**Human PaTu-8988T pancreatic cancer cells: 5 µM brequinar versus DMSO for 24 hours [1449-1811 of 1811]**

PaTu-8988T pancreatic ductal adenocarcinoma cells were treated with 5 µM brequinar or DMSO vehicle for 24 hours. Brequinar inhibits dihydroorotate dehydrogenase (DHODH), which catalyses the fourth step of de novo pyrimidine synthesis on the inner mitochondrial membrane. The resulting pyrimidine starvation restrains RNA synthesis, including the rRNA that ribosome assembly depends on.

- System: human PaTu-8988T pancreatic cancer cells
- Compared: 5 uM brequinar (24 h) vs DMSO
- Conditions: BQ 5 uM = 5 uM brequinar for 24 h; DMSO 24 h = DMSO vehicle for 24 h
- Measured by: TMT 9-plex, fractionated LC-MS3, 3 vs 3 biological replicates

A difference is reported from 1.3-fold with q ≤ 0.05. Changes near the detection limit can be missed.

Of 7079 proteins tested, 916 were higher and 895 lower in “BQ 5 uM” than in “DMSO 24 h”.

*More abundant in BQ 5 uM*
Gene	Protein id	Name	Fold change	Consistent replicates
PITHD1	Q9GZP4	PITH domain-containing protein 1	1.3x	3/3
GNPTG	Q9UJJ9	N-acetylglucosamine-1-phosphotransferase subunit gamma	1.3x	3/3
AIF1L	Q9BQI0	Allograft inflammatory factor 1-like	1.3x	3/3
PNKP	Q96T60	Bifunctional polynucleotide phosphatase/kinase	1.3x	3/3
TFAM	Q00059	Transcription factor A, mitochondrial	1.3x	3/3
TACC3	Q9Y6A5	Transforming acidic coiled-coil-containing protein 3	1.3x	3/3
NEXN	Q0ZGT2	Nexilin	1.3x	3/3
ZBTB7A	O95365	Zinc finger and BTB domain-containing protein 7A	1.3x	3/3
NDUFA11	Q86Y39	NADH dehydrogenase [ubiquinone] 1 alpha subcomplex subunit 11	1.3x	3/3
CKMT1A	P12532	Creatine kinase U-type, mitochondrial	1.3x	3/3
SQOR	Q9Y6N5	Sulfide:quinone oxidoreductase, mitochondrial	1.3x	3/3
HDGF	P51858	Hepatoma-derived growth factor	1.3x	3/3
SUCLG2	Q96I99	Succinate--CoA ligase [GDP-forming] subunit beta, mitochondrial	1.3x	3/3
SYVN1	Q86TM6	E3 ubiquitin-protein ligase synoviolin	1.3x	3/3
DYSF	O75923	Dysferlin	1.3x	3/3
NUMBL	Q9Y6R0	Numb-like protein	1.3x	3/3
POLR2G	P62487	DNA-directed RNA polymerase II subunit RPB7	1.3x	3/3
SFXN3	Q9BWM7	Sideroflexin-3	1.3x	3/3
WDR81	Q562E7	WD repeat-containing protein 81	1.3x	3/3
GFER	P55789	FAD-linked sulfhydryl oxidase ALR	1.3x	3/3
BCKDHB	P21953	2-oxoisovalerate dehydrogenase subunit beta, mitochondrial	1.3x	3/3
TMEM161A	Q9NX61	Transmembrane protein 161A	1.3x	3/3
STOML2	Q9UJZ1	Stomatin-like protein 2, mitochondrial	1.3x	3/3
ACSL4	O60488	Long-chain-fatty-acid--CoA ligase 4	1.3x	3/3
C1QBP	Q07021	Complement component 1 Q subcomponent-binding protein, mitochondrial	1.3x	3/3
VDAC2	P45880	Non-selective voltage-gated ion channel VDAC2	1.3x	3/3
MARCKS	P29966	Myristoylated alanine-rich C-kinase substrate	1.3x	3/3
CEBPG	P53567	CCAAT/enhancer-binding protein gamma	1.3x	3/3
FUCA2	Q9BTY2	Plasma alpha-L-fucosidase	1.3x	3/3
CASKIN2	Q8WXE0	Caskin-2	1.3x	3/3
SUPT5H	O00267	Transcription elongation factor SPT5	1.3x	3/3
RTN4	Q9NQC3	Reticulon-4	1.3x	3/3
ATP13A1	Q9HD20	Endoplasmic reticulum transmembrane helix translocase	1.3x	3/3
RND3	P61587	Rho-related GTP-binding protein RhoE	1.3x	3/3
CENPU	Q71F23	Centromere protein U	1.3x	3/3
DHTKD1	Q96HY7	2-oxoadipate dehydrogenase complex component E1	1.3x	3/3
NCAPH2	Q6IBW4	Condensin-2 complex subunit H2	1.3x	3/3
HCCS	P53701	Holocytochrome c-type synthase	1.3x	3/3
CMC2	Q9NRP2	COX assembly mitochondrial protein 2 homolog	1.3x	3/3
SLC25A3	Q00325	Solute carrier family 25 member 3	1.3x	3/3
NDUFA7	O95182	NADH dehydrogenase [ubiquinone] 1 alpha subcomplex subunit 7	1.3x	3/3
ERF	P50548	ETS domain-containing transcription factor ERF	1.3x	3/3
MYO1C	O00159	Unconventional myosin-Ic	1.3x	3/3
CD46	P15529	Membrane cofactor protein	1.3x	3/3
VDAC1	P21796	Non-selective voltage-gated ion channel VDAC1	1.3x	3/3
TXNRD2	Q9NNW7	Thioredoxin reductase 2, mitochondrial	1.3x	3/3
RUSF1	Q96GQ5	RUS family member 1	1.3x	3/3
COA5	Q86WW8	Cytochrome c oxidase assembly factor 5	1.3x	3/3
MCCC1	Q96RQ3	Methylcrotonoyl-CoA carboxylase subunit alpha, mitochondrial	1.3x	3/3
SPG21	Q9NZD8	Maspardin	1.3x	3/3
ADCY7	P51828	Adenylate cyclase type 7	1.3x	3/3
MPI	P34949	Mannose-6-phosphate isomerase	1.3x	3/3
PPA2	Q9H2U2	Inorganic pyrophosphatase 2, mitochondrial	1.3x	3/3
POLR2D	O15514	DNA-directed RNA polymerase II subunit RPB4	1.3x	3/3
JUP	P14923	Junction plakoglobin	1.3x	3/3
SSBP1	Q04837	Single-stranded DNA-binding protein, mitochondrial	1.3x	3/3
PAF1	Q8N7H5	RNA polymerase II-associated factor 1 homolog	1.3x	3/3
GATM	P50440	Glycine amidinotransferase, mitochondrial	1.3x	3/3
UBXN6	Q9BZV1	UBX domain-containing protein 6	1.3x	3/3
LPCAT1	Q8NF37	Lysophosphatidylcholine acyltransferase 1	1.3x	3/3
UBTF	P17480	Nucleolar transcription factor 1	1.3x	3/3
RMDN3	Q96TC7	Regulator of microtubule dynamics protein 3	1.3x	3/3
CKAP2L	Q8IYA6	Cytoskeleton-associated protein 2-like	1.3x	3/3
NDUFB6	O95139	NADH dehydrogenase [ubiquinone] 1 beta subcomplex subunit 6	1.3x	3/3
RAB8B	Q92930	Ras-related protein Rab-8B	1.3x	3/3
SYNJ2BP	P57105	Synaptojanin-2-binding protein	1.3x	3/3
ZFPL1	O95159	Zinc finger protein-like 1	1.3x	3/3
ILVBL	A1L0T0	2-hydroxyacyl-CoA lyase 2	1.3x	3/3
MAOA	P21397	Amine oxidase [flavin-containing] A	1.3x	3/3
KTN1	Q86UP2	Kinectin	1.3x	3/3
MTX3	Q5HYI7	Metaxin-3	1.3x	3/3
FAM83H	Q6ZRV2	Protein FAM83H	1.3x	3/3
LONP1	P36776	Lon protease homolog, mitochondrial	1.3x	3/3
G6PC3	Q9BUM1	Glucose-6-phosphatase 3	1.3x	3/3
ZSWIM9	Q86XI8	Uncharacterized protein ZSWIM9	1.3x	3/3
PLBD2	Q8NHP8	Putative phospholipase B-like 2	1.3x	3/3
PIGG	Q5H8A4	GPI ethanolamine phosphate transferase 2, catalytic subunit	1.3x	3/3
PDHB	P11177	Pyruvate dehydrogenase E1 component subunit beta, mitochondrial	1.3x	3/3
HSP90B1	P14625	Endoplasmin	1.3x	3/3
SCAF11	Q99590	Protein SCAF11	1.3x	3/3
MAFG	O15525	Transcription factor MafG	1.3x	3/3
ELAVL1	Q15717	ELAV-like protein 1	1.3x	3/3
YME1L1	Q96TA2	ATP-dependent zinc metalloprotease YME1L1	1.3x	3/3
TAP2	Q03519	Antigen peptide transporter 2	1.3x	3/3
CHMP1B	Q7LBR1	Charged multivesicular body protein 1b	1.3x	3/3
AK2	P54819	Adenylate kinase 2, mitochondrial	1.3x	3/3
ATP5F1D	P30049	ATP synthase F(1) complex subunit delta, mitochondrial	1.3x	3/3
HCFC1	P51610	Host cell factor 1	1.3x	3/3
DPM1	O60762	Dolichol-phosphate mannosyltransferase subunit 1	1.3x	3/3
PRDX3	P30048	Thioredoxin-dependent peroxide reductase, mitochondrial	1.3x	3/3
RP2	O75695	Protein XRP2	1.3x	3/3
NDUFA3	O95167	NADH dehydrogenase [ubiquinone] 1 alpha subcomplex subunit 3	1.3x	3/3
MSL3	Q8N5Y2	MSL complex subunit 3	1.3x	3/3
GNB1	P62873	Guanine nucleotide-binding protein G(I)/G(S)/G(T) subunit beta-1	1.3x	3/3
MME	P08473	Neprilysin	1.3x	3/3
PSIP1	O75475	PC4 and SFRS1-interacting protein	1.3x	3/3
AK4	P27144	Adenylate kinase 4, mitochondrial	1.3x	3/3
AASS	Q9UDR5	Alpha-aminoadipic semialdehyde synthase, mitochondrial	1.3x	3/3
BRI3BP	Q8WY22	BRI3-binding protein	1.3x	3/3
SLC12A4	Q9UP95	Solute carrier family 12 member 4	1.3x	3/3
EPN1	Q9Y6I3	Epsin-1	1.3x	3/3
AP2M1	Q96CW1	AP-2 complex subunit mu	1.3x	3/3
BCAP31	P51572	B-cell receptor-associated protein 31	1.3x	3/3
MTX1	Q13505	Metaxin-1	1.3x	3/3
PPL	O60437	Periplakin	1.3x	3/3
DDOST	P39656	Dolichyl-diphosphooligosaccharide--protein glycosyltransferase 48 kDa subunit	1.3x	3/3
SRSF9	Q13242	Serine/arginine-rich splicing factor 9	1.3x	3/3
AP2A1	O95782	AP-2 complex subunit alpha-1	1.3x	3/3
TRIM11	Q96F44	E3 ubiquitin-protein ligase TRIM11	1.3x	3/3
WRNIP1	Q96S55	ATPase WRNIP1	1.3x	3/3
ETHE1	O95571	Persulfide dioxygenase ETHE1, mitochondrial	1.3x	3/3
SLC25A24	Q6NUK1	Mitochondrial adenyl nucleotide antiporter SLC25A24	1.3x	3/3
TACC1	O75410	Transforming acidic coiled-coil-containing protein 1	1.3x	3/3
HNRNPA2B1	P22626	Heterogeneous nuclear ribonucleoproteins A2/B1	1.3x	3/3
GTF2H4	Q92759	General transcription factor IIH subunit 4	1.3x	3/3
NDUFA8	P51970	NADH dehydrogenase [ubiquinone] 1 alpha subcomplex subunit 8	1.3x	3/3
FKBP10	Q96AY3	Peptidyl-prolyl cis-trans isomerase FKBP10	1.3x	3/3
MECR	Q9BV79	Enoyl-[acyl-carrier-protein] reductase, mitochondrial	1.3x	3/3
STX16	O14662	Syntaxin-16	1.3x	3/3
SRD5A3	Q9H8P0	Polyprenal reductase	1.3x	3/3
HK1	P19367	Hexokinase-1	1.3x	3/3
ARL6IP5	O75915	PRA1 family protein 3	1.3x	3/3
KDELR1	P24390	ER lumen protein-retaining receptor 1	1.3x	3/3
TTC33	Q6PID6	Tetratricopeptide repeat protein 33	1.3x	3/3
AMOTL1	Q8IY63	Angiomotin-like protein 1	1.3x	3/3
HSPA1A	P08107	HSP71_HUMAN Heat shock 70 kDa protein 1A/1B	1.3x	3/3
HP1BP3	Q5SSJ5	Heterochromatin protein 1-binding protein 3	1.3x	3/3
COA3	Q9Y2R0	Cytochrome c oxidase assembly factor 3 homolog, mitochondrial	1.3x	3/3
NDUFB10	O96000	NADH dehydrogenase [ubiquinone] 1 beta subcomplex subunit 10	1.3x	3/3
FANCD2	Q9BXW9	Fanconi anemia group D2 protein	1.3x	3/3
SLC30A9	Q6PML9	Proton-coupled zinc antiporter SLC30A9, mitochondrial	1.3x	3/3
NDUFAF2	Q8N183	NADH dehydrogenase [ubiquinone] 1 alpha subcomplex assembly factor 2	1.3x	3/3
IDH3B	O43837	Isocitrate dehydrogenase [NAD] subunit beta, mitochondrial	1.3x	3/3
TMCO1	Q9UM00	Calcium load-activated calcium channel	1.3x	3/3
PALM	O75781	Paralemmin-1	1.3x	3/3
SMAP	O00193	Small acidic protein	1.3x	3/3
CKAP4	Q07065	Cytoskeleton-associated protein 4	1.3x	3/3
PCNA	P12004	Proliferating cell nuclear antigen	1.3x	3/3
CHKB	Q9Y259	Choline/ethanolamine kinase	1.3x	3/3
EPB41L5	Q9HCM4	Band 4.1-like protein 5	1.3x	3/3
COQ6	Q9Y2Z9	Ubiquinone biosynthesis monooxygenase COQ6, mitochondrial	1.3x	3/3
TYK2	P29597	Non-receptor tyrosine-protein kinase TYK2	1.3x	3/3
ERGIC1	Q969X5	Endoplasmic reticulum-Golgi intermediate compartment protein 1	1.3x	3/3
CALR	P27797	Calreticulin	1.3x	3/3
TMED9	Q9BVK6	Transmembrane emp24 domain-containing protein 9	1.3x	3/3
SCRIB	Q14160	Protein scribble homolog	1.3x	3/3
ALDH18A1	P54886	Delta-1-pyrroline-5-carboxylate synthase	1.3x	3/3
SCCPDH	Q8NBX0	Saccharopine dehydrogenase-like oxidoreductase	1.3x	3/3
CYBA	P13498	Cytochrome b-245 light chain	1.3x	3/3
ABCD3	P28288	ATP-binding cassette sub-family D member 3	1.3x	3/3
ABCA3	Q99758	Phospholipid-transporting ATPase ABCA3	1.3x	3/3
SUGP2	Q8IX01	SURP and G-patch domain-containing protein 2	1.3x	3/3
USP11	P51784	Ubiquitin carboxyl-terminal hydrolase 11	1.3x	3/3
ACP6	Q9NPH0	Lysophosphatidic acid phosphatase type 6	1.3x	3/3
KRT8	P05787	Keratin, type II cytoskeletal 8	1.3x	3/3
NUDT19	A8MXV4	Acyl-coenzyme A diphosphatase NUDT19	1.3x	3/3
AMFR	Q9UKV5	E3 ubiquitin-protein ligase AMFR	1.3x	3/3
DDX41	Q9UJV9	Probable ATP-dependent RNA helicase DDX41	1.3x	3/3
MTARC1	Q5VT66	Mitochondrial amidoxime-reducing component 1	1.3x	3/3
ADAM15	Q13444	Disintegrin and metalloproteinase domain-containing protein 15	1.3x	3/3
NDUFAF7	Q7L592	Protein arginine methyltransferase NDUFAF7, mitochondrial	1.3x	3/3
ITGB5	P18084	Integrin beta-5	1.3x	3/3
MBOAT2	Q6ZWT7	Membrane-bound glycerophospholipid O-acyltransferase 2	1.3x	3/3
SUV39H2	Q9H5I1	Histone-lysine N-methyltransferase SUV39H2	1.3x	3/3
ASPH	Q12797	Aspartyl/asparaginyl beta-hydroxylase	1.3x	3/3
ZNF579	Q8NAF0	Zinc finger protein 579	1.3x	3/3
INCENP	Q9NQS7	Inner centromere protein	1.3x	3/3
GABARAPL2	P60520	Gamma-aminobutyric acid receptor-associated protein-like 2	1.3x	3/3
GTF3C4	Q9UKN8	General transcription factor 3C polypeptide 4	1.3x	3/3
ATP5F1A	P25705	ATP synthase F(1) complex subunit alpha, mitochondrial	1.3x	3/3
SLC25A36	Q96CQ1	Solute carrier family 25 member 36	1.3x	3/3
ILF3	Q12906	Interleukin enhancer-binding factor 3	1.3x	3/3
PTGES2	Q9H7Z7	Prostaglandin E synthase 2	1.3x	3/3
FBXL12	Q9NXK8	F-box/LRR-repeat protein 12	1.3x	3/3
DLD	P09622	Dihydrolipoyl dehydrogenase, mitochondrial	1.3x	3/3
CD151	P48509	CD151 antigen	1.3x	3/3
MAP4K2	Q12851	Mitogen-activated protein kinase kinase kinase kinase 2	1.3x	3/3
ACSL3	O95573	Fatty acid CoA ligase Acsl3	1.3x	3/3
RUSC1	Q9BVN2	AP-4 complex accessory subunit RUSC1	1.3x	3/3
RAB11FIP1	Q6WKZ4	Rab11 family-interacting protein 1	1.3x	3/3
MOCS1	Q9NZB8	Molybdenum cofactor biosynthesis protein 1	1.3x	3/3
NADK	O95544	NAD kinase	1.3x	3/3
PTPRD	P23468	Receptor-type tyrosine-protein phosphatase delta	1.3x	3/3
HARS2	P49590	Histidine--tRNA ligase, mitochondrial	1.3x	3/3
SLC6A6	P31641	Sodium- and chloride-dependent taurine transporter	1.3x	3/3
MTG1	Q9BT17	Mitochondrial ribosome-associated GTPase 1	1.3x	3/3
RCC1	P18754	Regulator of chromosome condensation	1.3x	3/3
THAP12	O43422	52 kDa repressor of the inhibitor of the protein kinase	1.3x	3/3
IDH1	O75874	Isocitrate dehydrogenase [NADP] cytoplasmic	1.3x	3/3
TMEM222	Q9H0R3	Transmembrane protein 222	1.3x	3/3
ATP5F1B	P06576	ATP synthase F(1) complex subunit beta, mitochondrial	1.3x	3/3
ACAD11	Q709F0	Acyl-CoA dehydrogenase family member 11	1.3x	3/3

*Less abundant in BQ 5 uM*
Gene	Protein id	Name	Fold change	Consistent replicates
BLM	P54132	RecQ-like DNA helicase BLM	1.4x	3/3
EIF1	P41567	Eukaryotic translation initiation factor 1	1.4x	3/3
ZBTB14	O43829	Zinc finger and BTB domain-containing protein 14	1.4x	3/3
ZNF692	Q9BU19	Zinc finger protein 692	1.4x	3/3
WDR35	Q9P2L0	WD repeat-containing protein 35	1.4x	3/3
CEP170	Q5SW79	Centrosomal protein of 170 kDa	1.4x	3/3
SMG5	Q9UPR3	Nonsense-mediated mRNA decay factor SMG5	1.4x	3/3
CTPS1	P17812	CTP synthase 1	1.4x	3/3
DDX5	P17844	Probable ATP-dependent RNA helicase DDX5	1.4x	3/3
PIK3CB	P42338	Phosphatidylinositol 4,5-bisphosphate 3-kinase catalytic subunit beta isoform	1.3x	3/3
NT5C2	P49902	Cytosolic purine 5'-nucleotidase	1.3x	3/3
TRIO	O75962	Triple functional domain protein	1.3x	3/3
PUM2	Q8TB72	Pumilio homolog 2	1.3x	3/3
UBE2G1	P62253	Ubiquitin-conjugating enzyme E2 G1	1.3x	3/3
NCK1	P16333	SH2/SH3 adapter protein NCK1	1.3x	3/3
SARS1	P49591	Serine--tRNA ligase, cytoplasmic	1.3x	3/3
SOD1	P00441	Superoxide dismutase [Cu-Zn]	1.3x	3/3
PLAU	P00749	Urokinase-type plasminogen activator	1.3x	3/3
SLC7A11	Q9UPY5	Cystine/glutamate transporter	1.3x	3/3
PALS1	Q8N3R9	Protein PALS1	1.3x	3/3
SFMBT1	Q9UHJ3	Scm-like with four MBT domains protein 1	1.3x	3/3
RNF149	Q8NC42	E3 ubiquitin-protein ligase RNF149	1.3x	3/3
CHD7	Q9P2D1	Chromodomain-helicase-DNA-binding protein 7	1.3x	3/3
RAD1	O60671	Cell cycle checkpoint protein RAD1	1.3x	3/3
USP10	Q14694	Ubiquitin carboxyl-terminal hydrolase 10	1.3x	3/3
WWP2	O00308	NEDD4-like E3 ubiquitin-protein ligase WWP2	1.3x	3/3
OTUD7B	Q6GQQ9	OTU domain-containing protein 7B	1.3x	3/3
UTP3	Q9NQZ2	Something about silencing protein 10	1.3x	3/3
KDM5B	Q9UGL1	Lysine-specific demethylase 5B	1.3x	3/3
DNAJC7	Q99615	DnaJ homolog subfamily C member 7	1.3x	3/3
CCDC91	Q7Z6B0	Coiled-coil domain-containing protein 91	1.3x	3/3
C11orf54	Q9H0W9	Ester hydrolase C11orf54	1.3x	3/3
ARHGAP12	Q8IWW6	Rho GTPase-activating protein 12	1.3x	3/3
SMG1	Q96Q15	Serine/threonine-protein kinase SMG1	1.3x	3/3
RTN4IP1	Q8WWV3	NAD(P)H oxidoreductase RTN4IP1, mitochondrial	1.3x	3/3
ASXL2	Q76L83	Putative Polycomb group protein ASXL2	1.3x	3/3
PAPOLG	Q9BWT3	Poly(A) polymerase gamma	1.3x	3/3
GARS1	P41250	Glycine--tRNA ligase	1.3x	3/3
UBE2B	P63146	Ubiquitin-conjugating enzyme E2 B	1.3x	3/3
AURKA	O14965	Aurora kinase A	1.3x	3/3
BCL2L1	Q07817	Bcl-2-like protein 1	1.3x	3/3
CENPK	Q9BS16	Centromere protein K	1.3x	3/3
VPS37A	Q8NEZ2	Vacuolar protein sorting-associated protein 37A	1.3x	3/3
PLEKHA5	Q9HAU0	Pleckstrin homology domain-containing family A member 5	1.3x	3/3
SNAPC3	Q92966	snRNA-activating protein complex subunit 3	1.3x	3/3
SKA2	Q8WVK7	Spindle and kinetochore-associated protein 2	1.3x	3/3
RPS2	P15880	Small ribosomal subunit protein uS5	1.3x	3/3
RPS8	P62241	Small ribosomal subunit protein eS8	1.3x	3/3
POLR3K	Q9Y2Y1	DNA-directed RNA polymerase III subunit RPC10	1.3x	3/3
WDR44	Q5JSH3	WD repeat-containing protein 44	1.3x	3/3
BRF1	Q92994	Transcription factor IIIB 90 kDa subunit	1.3x	3/3
RPUSD2	Q8IZ73	Pseudouridylate synthase RPUSD2	1.3x	3/3
YEATS2	Q9ULM3	YEATS domain-containing protein 2	1.3x	3/3
AKAP13	Q12802	A-kinase anchor protein 13	1.3x	3/3
MTHFD2	P13995	Bifunctional methylenetetrahydrofolate dehydrogenase/cyclohydrolase, mitochondrial	1.3x	3/3
JADE2	Q9NQC1	E3 ubiquitin-protein ligase Jade-2	1.3x	3/3
WDR36	Q8NI36	WD repeat-containing protein 36	1.3x	3/3
PPP2R2D	Q66LE6	Serine/threonine-protein phosphatase 2A 55 kDa regulatory subunit B delta isoform	1.3x	3/3
RPL13A	P40429	Large ribosomal subunit protein uL13	1.3x	3/3
DDX47	Q9H0S4	Probable ATP-dependent RNA helicase DDX47	1.3x	3/3
ANKRD39	Q53RE8	Ankyrin repeat domain-containing protein 39	1.3x	3/3
RPL36	Q9Y3U8	Large ribosomal subunit protein eL36	1.3x	3/3
GEMIN6	Q8WXD5	Gem-associated protein 6	1.3x	3/3
RPRD2	Q5VT52	Regulation of nuclear pre-mRNA domain-containing protein 2	1.3x	3/3
FIRRM	Q9NSG2	FIGNL1-interacting regulator of recombination and mitosis	1.3x	3/3
PRRC2C	Q9Y520	Protein PRRC2C	1.3x	3/3
ALKBH8	Q96BT7	tRNA (carboxymethyluridine(34)-5-O)-methyltransferase ALKBH8	1.3x	3/3
DENND3	A2RUS2	DENN domain-containing protein 3	1.3x	3/3
ORC4	O43929	Origin recognition complex subunit 4	1.3x	3/3
POMP	Q9Y244	Proteasome maturation protein	1.3x	3/3
MAK16	Q9BXY0	Protein MAK16 homolog	1.3x	3/3
POP7	O75817	Ribonuclease P protein subunit p20	1.3x	3/3
FBXO44	Q9H4M3	F-box only protein 44	1.3x	3/3
AGGF1	Q8N302	Angiogenic factor with G patch and FHA domains 1	1.3x	3/3
BCAS3	Q9H6U6	BCAS3 microtubule associated cell migration factor	1.3x	3/3
RPL28	P46779	Large ribosomal subunit protein eL28	1.3x	3/3
MGAT5	Q09328	Alpha-1,6-mannosylglycoprotein 6-beta-N-acetylglucosaminyltransferase A	1.3x	3/3
PRKAR1B	P31321	cAMP-dependent protein kinase type I-beta regulatory subunit	1.3x	3/3
NAV1	Q8NEY1	Neuron navigator 1	1.3x	3/3
ZDHHC17	Q8IUH5	Palmitoyltransferase ZDHHC17	1.3x	3/3
RPL18	Q07020	Large ribosomal subunit protein eL18	1.3x	3/3
MTR	Q99707	Methionine synthase	1.3x	3/3
HEATR6	Q6AI08	HEAT repeat-containing protein 6	1.3x	3/3
AP4E1	Q9UPM8	AP-4 complex subunit epsilon-1	1.3x	3/3
CCDC9B	Q6ZUT6	Coiled-coil domain-containing protein 9B	1.3x	3/3
RPL19	P84098	Large ribosomal subunit protein eL19	1.3x	3/3
PAK1IP1	Q9NWT1	p21-activated protein kinase-interacting protein 1	1.3x	3/3
TTC9C	Q8N5M4	Tetratricopeptide repeat protein 9C	1.3x	3/3
SLC19A2	O60779	Thiamine transporter 1	1.3x	3/3
POLR1B	Q9H9Y6	DNA-directed RNA polymerase I subunit RPA2	1.3x	3/3
ZNF644	Q9H582	Zinc finger protein 644	1.3x	3/3
NPRL3	Q12980	GATOR1 complex protein NPRL3	1.3x	3/3
LRCH3	Q96II8	DISP complex protein LRCH3	1.3x	3/3
HERC4	Q5GLZ8	Probable E3 ubiquitin-protein ligase HERC4	1.3x	3/3
MAPKAP1	Q9BPZ7	Target of rapamycin complex 2 subunit MAPKAP1	1.3x	3/3
KDM4B	O94953	Lysine-specific demethylase 4B	1.3x	3/3
EXOC6	Q8TAG9	Exocyst complex component 6	1.3x	3/3
CLASP1	Q7Z460	CLIP-associating protein 1	1.3x	3/3
CASP4	P49662	Caspase-4	1.3x	3/3
PKP4	Q99569	Plakophilin-4	1.3x	3/3
CASP8	Q14790	Caspase-8	1.3x	3/3
DNAJB12	Q9NXW2	DnaJ homolog subfamily B member 12	1.3x	3/3
TBPL1	P62380	TATA box-binding protein-like 1	1.3x	3/3
TGFB1I1	O43294	Transforming growth factor beta-1-induced transcript 1 protein	1.3x	3/3
DPH2	Q9BQC3	2-(3-amino-3-carboxypropyl)histidine synthase subunit 2	1.3x	3/3
CCSER2	Q9H7U1	Serine-rich coiled-coil domain-containing protein 2	1.3x	3/3
GON4L	Q3T8J9	GON-4-like protein	1.3x	3/3
BRSK2	Q8IWQ3	Serine/threonine-protein kinase BRSK2	1.3x	3/3
ELF2	Q15723	ETS-related transcription factor Elf-2	1.3x	3/3
CAPN7	Q9Y6W3	Calpain-7	1.3x	3/3
CDC123	O75794	Translation initiation factor eIF2 assembly protein	1.3x	3/3
RBM19	Q9Y4C8	Probable RNA-binding protein 19	1.3x	3/3
TTC1	Q99614	Tetratricopeptide repeat protein 1	1.3x	3/3
CKAP5	Q14008	Cytoskeleton-associated protein 5	1.3x	3/3
NEK6	Q9HC98	Serine/threonine-protein kinase Nek6	1.3x	3/3
L3MBTL3	Q96JM7	Lethal(3)malignant brain tumor-like protein 3	1.3x	3/3
HMMR	O75330	Hyaluronan mediated motility receptor	1.3x	3/3
ZC3H8	Q8N5P1	Zinc finger CCCH domain-containing protein 8	1.3x	3/3
IFT81	Q8WYA0	Intraflagellar transport protein 81 homolog	1.3x	3/3
MTREX	P42285	Exosome RNA helicase MTR4	1.3x	3/3
ANKRD28	O15084	Serine/threonine-protein phosphatase 6 regulatory ankyrin repeat subunit A	1.3x	3/3
SPATS2L	Q9NUQ6	SPATS2-like protein	1.3x	3/3
OXR1	Q8N573	Oxidation resistance protein 1	1.3x	3/3
PTPN12	Q05209	Tyrosine-protein phosphatase non-receptor type 12	1.3x	3/3
TTC4	O95801	Tetratricopeptide repeat protein 4	1.3x	3/3
DCK	P27707	Deoxycytidine kinase	1.3x	3/3
GRSF1	Q12849	G-rich sequence factor 1	1.3x	3/3
FSTL1	Q12841	Follistatin-related protein 1	1.3x	3/3
NEDD4	P46934	E3 ubiquitin-protein ligase NEDD4	1.3x	3/3
TTC21B	Q7Z4L5	Tetratricopeptide repeat protein 21B	1.3x	3/3
ESS2	Q96DF8	Splicing factor ESS-2 homolog	1.3x	3/3
SETX	Q7Z333	Probable helicase senataxin	1.3x	3/3
FCHO2	Q0JRZ9	F-BAR domain only protein 2	1.3x	3/3
SCRN3	Q0VDG4	Secernin-3	1.3x	3/3
HLTF	Q14527	Helicase-like transcription factor	1.3x	3/3
PTER	Q96BW5	N-acetyltaurine hydrolase	1.3x	3/3
BRCA1	P38398	Breast cancer type 1 susceptibility protein	1.3x	3/3
SRP19	P09132	Signal recognition particle 19 kDa protein	1.3x	3/3
TSG101	Q99816	Tumor susceptibility gene 101 protein	1.3x	3/3
NCAPD2	Q15021	Condensin complex subunit 1	1.3x	3/3
TNRC6B	Q9UPQ9	Trinucleotide repeat-containing gene 6B protein	1.3x	3/3
EIF4ENIF1	Q9NRA8	Eukaryotic translation initiation factor 4E transporter	1.3x	3/3
UBE2R2	Q712K3	Ubiquitin-conjugating enzyme E2 R2	1.3x	3/3
DCAF16	Q9NXF7	DDB1- and CUL4-associated factor 16	1.3x	3/3
FNTA	P49354	Protein farnesyltransferase/geranylgeranyltransferase type-1 subunit alpha	1.3x	3/3
CINP	Q9BW66	Cyclin-dependent kinase 2-interacting protein	1.3x	3/3
WDR82	Q6UXN9	WD repeat-containing protein 82	1.3x	3/3
CNOT11	Q9UKZ1	CCR4-NOT transcription complex subunit 11	1.3x	3/3
MCM9	Q9NXL9	DNA helicase MCM9	1.3x	3/3
ICA1	Q05084	Islet cell autoantigen 1	1.3x	3/3
SLC38A10	Q9HBR0	Solute carrier family 38 member 10	1.3x	3/3
GJC1	P36383	Gap junction gamma-1 protein	1.3x	3/3
CLIP1	P30622	CAP-Gly domain-containing linker protein 1	1.3x	3/3
KIF13A	Q9H1H9	Kinesin-like protein KIF13A	1.3x	3/3
SP2	Q02086	Transcription factor Sp2	1.3x	3/3
EGFR	P00533	Epidermal growth factor receptor	1.3x	3/3
SPICE1	Q8N0Z3	Spindle and centriole-associated protein 1	1.3x	3/3
IRS1	P35568	Insulin receptor substrate 1	1.3x	3/3
ANKRD12	Q6UB98	Ankyrin repeat domain-containing protein 12	1.3x	3/3
FANCA	O15360	Fanconi anemia group A protein	1.3x	3/3
RPL39	P62891	Large ribosomal subunit protein eL39	1.3x	3/3
ICA1L	Q8NDH6	Islet cell autoantigen 1-like protein	1.3x	3/3
EHD4	Q9H223	EH domain-containing protein 4	1.3x	3/3
TTC12	Q9H892	Tetratricopeptide repeat protein 12	1.3x	3/3
OSBPL2	Q9H1P3	Oxysterol-binding protein-related protein 2	1.3x	3/3
BUB3	O43684	Mitotic checkpoint protein BUB3	1.3x	3/3
NOPCHAP1	Q8N5I9	NOP protein chaperone 1	1.3x	3/3
RPLP0	P05388	Large ribosomal subunit protein uL10	1.3x	3/3
MRFAP1	Q9Y605	MORF4 family-associated protein 1	1.3x	3/3
DPH1	Q9BZG8	2-(3-amino-3-carboxypropyl)histidine synthase subunit 1	1.3x	3/3
EIF3F	O00303	Eukaryotic translation initiation factor 3 subunit F	1.3x	3/3